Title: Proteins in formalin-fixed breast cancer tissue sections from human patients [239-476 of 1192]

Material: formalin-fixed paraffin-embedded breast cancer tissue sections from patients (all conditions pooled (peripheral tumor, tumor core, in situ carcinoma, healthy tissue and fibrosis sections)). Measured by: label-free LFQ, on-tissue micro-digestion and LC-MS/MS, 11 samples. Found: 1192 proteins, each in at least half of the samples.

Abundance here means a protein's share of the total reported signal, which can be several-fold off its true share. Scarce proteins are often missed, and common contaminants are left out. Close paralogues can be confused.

239. HNRNPD [Q14103] [0.04%]
240. RPS3A [P61247] [0.04%]
241. RAB1B/RAB1C [Q9H0U4] [0.039%]
242. SYNCRIP [O60506] [0.039%]
243. IDH1 [O75874] [0.039%]
244. IDH2 [P48735] [0.038%]
245. BLVRB [P30043] [0.038%]
246. H2AZ2/H2AZ1 [Q71UI9] [0.038%]
247. PYGB [P11216] [0.038%]
248. H1-10 [Q92522] [0.038%]
249. ACTR3 [P61158] [0.038%]
250. IGKV3-20 [P01619] [0.038%]
251. RPL29 [P47914] [0.038%]
252. ZYX [Q15942] [0.038%]
253. HNRNPH3 [P31942] [0.038%]
254. PRKCSH [P14314] [0.037%]
255. PHB2 [Q99623] [0.037%]
256. EEF1D [P29692] [0.037%]
257. KHSRP [Q92945] [0.037%]
258. YWHAQ [P27348] [0.037%]
259. VCAN [P13611] [0.037%]
260. ATP1A1 [P05023] [0.036%]
261. HNRNPF [P52597] [0.036%]
262. CCT8 [P50990] [0.036%]
263. PDCD6IP [Q8WUM4] [0.036%]
264. DHX9 [Q08211] [0.036%]
265. SOD2 [P04179] [0.036%]
266. CAPZA1 [P52907] [0.035%]
267. SERBP1 [Q8NC51] [0.035%]
268. YWHAH [Q04917] [0.035%]
269. ACO2 [Q99798] [0.035%]
270. HDGF [P51858] [0.035%]
271. CFB [P00751] [0.035%]
272. PLIN3 [O60664] [0.035%]
273. DYNC1H1 [Q14204] [0.035%]
274. SND1 [Q7KZF4] [0.035%]
275. C9 [P02748] [0.035%]
276. RPL3 [P39023] [0.034%]
277. DDX3X/DDX3Y [O00571] [0.034%]
278. ALDH9A1 [P49189] [0.034%]
279. RPL28 [P46779] [0.034%]
280. YWHAG [P61981] [0.034%]
281. RPLP2 [P05387] [0.034%]
282. CAPNS1 [P04632] [0.033%]
283. FSCN1 [Q16658] [0.033%]
284. PLIN4 [Q96Q06] [0.033%]
285. NHERF1 [O14745] [0.033%]
286. SRSF1 [Q07955] [0.032%]
287. SRSF3 [P84103] [0.032%]
288. SOD1 [P00441] [0.032%]
289. SRSF6 [Q13247] [0.032%]
290. MVP [Q14764] [0.032%]
291. TMPO [P42167] [0.032%]
292. LGALS3BP [Q08380] [0.032%]
293. LGALS3 [P17931] [0.032%]
294. MYH11 [P35749] [0.032%]
295. CCT5 [P48643] [0.032%]
296. PARK7 [Q99497] [0.032%]
297. TRIM28 [Q13263] [0.031%]
298. SH3BGRL3 [Q9H299] [0.031%]
299. CNN3 [Q15417] [0.031%]
300. AOC3 [Q16853] [0.031%]
301. DDX39B/DDX39A [Q13838] [0.031%]
302. EEF1G [P26641] [0.03%]
303. BCAP31 [P51572] [0.03%]
304. SEPTIN7 [Q16181] [0.03%]
305. F13A1 [P00488] [0.03%]
306. PTMA [P06454] [0.03%]
307. SERPINC1 [P01008] [0.03%]
308. SORD [Q00796] [0.03%]
309. RPL10A [P62906] [0.03%]
310. VAT1 [Q99536] [0.03%]
311. PRDX5 [P30044] [0.03%]
312. HLA-DRA [P01903] [0.029%]
313. AKR1A1 [P14550] [0.029%]
314. SRI [P30626] [0.029%]
315. HNRNPUL2 [Q1KMD3] [0.029%]
316. MARCKSL1 [P49006] [0.029%]
317. CCT3 [P49368] [0.029%]
318. KTN1 [Q86UP2] [0.029%]
319. RPLP0 [P05388] [0.029%]
320. RPL10/RPL10L [P27635] [0.029%]
321. CNN1 [P51911] [0.028%]
322. RPL23A [P62750] [0.028%]
323. SELENBP1 [Q13228] [0.028%]
324. PPP2R1A [P30153] [0.028%]
325. RAB10 [P61026] [0.028%]
326. TALDO1 [P37837] [0.028%]
327. PGRMC1 [O00264] [0.028%]
328. PLG [P00747] [0.028%]
329. RPS6 [P62753] [0.028%]
330. EIF4G1 [Q04637] [0.027%]
331. CAT [P04040] [0.027%]
332. STIP1 [P31948] [0.027%]
333. AHSG [P02765] [0.027%]
334. RAD23B [P54727] [0.027%]
335. RPS16 [P62249] [0.027%]
336. CBR1 [P16152] [0.027%]
337. XRCC5 [P13010] [0.027%]
338. MYH10 [P35580] [0.027%]
339. AEBP1 [Q8IUX7] [0.027%]
340. GLUD1/GLUD2 [P00367] [0.027%]
341. EPRS1 [P07814] [0.027%]
342. CAPZB [P47756] [0.027%]
343. HSPE1 [P61604] [0.027%]
344. ARPC3 [O15145] [0.027%]
345. TNXB [P22105] [0.027%]
346. TTR [P02766] [0.026%]
347. SRSF7 [Q16629] [0.026%]
348. NDRG1 [Q92597] [0.026%]
349. RPL31 [P62899] [0.026%]
350. CTNND1 [O60716] [0.026%]
351. HLA-DRB1 [P01911] [0.026%]
352. HYOU1 [Q9Y4L1] [0.026%]
353. RPL12 [P30050] [0.026%]
354. ARHGDIA [P52565] [0.026%]
355. THBS1 [P07996] [0.026%]
356. HADHB [P55084] [0.026%]
357. BASP1 [P80723] [0.026%]
358. KNG1 [P01042] [0.026%]
359. RBM14 [Q96PK6] [0.026%]
360. CLTA [P09496] [0.025%]
361. HPX [P02790] [0.025%]
362. SEC22B [O75396] [0.025%]
363. VASP [P50552] [0.025%]
364. HMGB2 [P26583] [0.025%]
365. TCP1 [P17987] [0.025%]
366. RPL23 [P62829] [0.025%]
367. RPL27 [P61353] [0.025%]
368. PRDX6 [P30041] [0.025%]
369. RPS25 [P62851] [0.025%]
370. PRKDC [P78527] [0.024%]
371. DBNL [Q9UJU6] [0.024%]
372. CTTN [Q14247] [0.024%]
373. HNRNPAB [Q99729] [0.024%]
374. MTHFD1 [P11586] [0.024%]
375. NME2/NME2P1 [P22392] [0.024%]
376. RPS28 [P62857] [0.024%]
377. RTN4 [Q9NQC3] [0.024%]
378. ARF1/ARF3 [P84077] [0.024%]
379. CORO1A [P31146] [0.024%]
380. SERPINF1 [P36955] [0.024%]
381. CLIC4 [Q9Y696] [0.024%]
382. EIF4H [Q15056] [0.024%]
383. CAND1 [Q86VP6] [0.024%]
384. ADAR [P55265] [0.023%]
385. COTL1 [Q14019] [0.023%]
386. PCMT1 [P22061] [0.023%]
387. ARPC1B [O15143] [0.023%]
388. RPS13 [P62277] [0.023%]
389. IMMT [Q16891] [0.023%]
390. RPS2 [P15880] [0.023%]
391. FUBP1 [Q96AE4] [0.023%]
392. SUB1 [P53999] [0.023%]
393. SEPTIN2 [Q15019] [0.023%]
394. STAT1 [P42224] [0.023%]
395. RPS10 [P46783] [0.023%]
396. ARHGDIB [P52566] [0.022%]
397. RACK1 [P63244] [0.022%]
398. APOB [P04114] [0.022%]
399. HNRNPA0 [Q13151] [0.022%]
400. HDLBP [Q00341] [0.022%]
401. HRG [P04196] [0.022%]
402. C1QC [P02747] [0.022%]
403. CALR [P27797] [0.022%]
404. HNRNPR [O43390] [0.022%]
405. EMD [P50402] [0.022%]
406. FBP1 [P09467] [0.022%]
407. MYOF [Q9NZM1] [0.021%]
408. SSB [P05455] [0.021%]
409. TXNDC5 [Q8NBS9] [0.021%]
410. SERPING1 [P05155] [0.021%]
411. PA2G4 [Q9UQ80] [0.021%]
412. SEPTIN9 [Q9UHD8] [0.021%]
413. DDX5 [P17844] [0.021%]
414. RPL11 [P62913] [0.021%]
415. RPL35 [P42766] [0.021%]
416. MDH1 [P40925] [0.021%]
417. AGR2 [O95994] [0.021%]
418. HK1 [P19367] [0.021%]
419. LAMA5 [O15230] [0.021%]
420. ASPN [Q9BXN1] [0.021%]
421. VAPA [Q9P0L0] [0.02%]
422. SNRNP70 [P08621] [0.02%]
423. FABP4 [P15090] [0.02%]
424. ITGB2 [P05107] [0.02%]
425. FUS [P35637] [0.02%]
426. H2AX/H2AC1 [P16104] [0.02%]
427. HCLS1 [P14317] [0.02%]
428. CS [O75390] [0.02%]
429. CTSG [P08311] [0.02%]
430. RPL24 [P83731] [0.02%]
431. AK2 [P54819] [0.02%]
432. USP5 [P45974] [0.02%]
433. PSMA1 [P25786] [0.02%]
434. SNRPD2 [P62316] [0.02%]
435. RPL22 [P35268] [0.02%]
436. LAMB2 [P55268] [0.02%]
437. PALLD [Q8WX93] [0.02%]
438. ITIH4 [Q14624] [0.02%]
439. RPS26/RPS26P11 [P62854] [0.019%]
440. SF3B1 [O75533] [0.019%]
441. LPP [Q93052] [0.019%]
442. RPL17 [P18621] [0.019%]
443. APMAP [Q9HDC9] [0.019%]
444. KIF5B [P33176] [0.019%]
445. CIRBP [Q14011] [0.019%]
446. GC [P02774] [0.019%]
447. COPA [P53621] [0.019%]
448. TPP1 [O14773] [0.019%]
449. CTSB [P07858] [0.019%]
450. PSME1 [Q06323] [0.019%]
451. KCTD12 [Q96CX2] [0.019%]
452. FKBP4 [Q02790] [0.019%]
453. HLA-B [P01889] [0.019%]
454. H2AC6/H2AC25/H2AC4 [Q93077] [0.019%]
455. TMEM109 [Q9BVC6] [0.019%]
456. RPS5 [P46782] [0.019%]
457. AARS1 [P49588] [0.019%]
458. SLC25A5/SLC25A4 [P05141] [0.019%]
459. ANP32A [P39687] [0.018%]
460. RNH1 [P13489] [0.018%]
461. NAP1L4 [Q99733] [0.018%]
462. UQCRC1 [P31930] [0.018%]
463. DDX1 [Q92499] [0.018%]
464. COL18A1 [P39060] [0.018%]
465. ATP5PO [P48047] [0.018%]
466. PGD [P52209] [0.018%]
467. HSPB6 [O14558] [0.018%]
468. AHCY [P23526] [0.018%]
469. GPD1 [P21695] [0.018%]
470. EIF5A [P63241] [0.018%]
471. RPS20 [P60866] [0.017%]
472. VARS1 [P26640] [0.017%]
473. TUBB2A [Q13885] [0.017%]
474. NID1 [P14543] [0.017%]
475. CCT6A [P40227] [0.017%]
476. HMGN4 [O00479] [0.017%]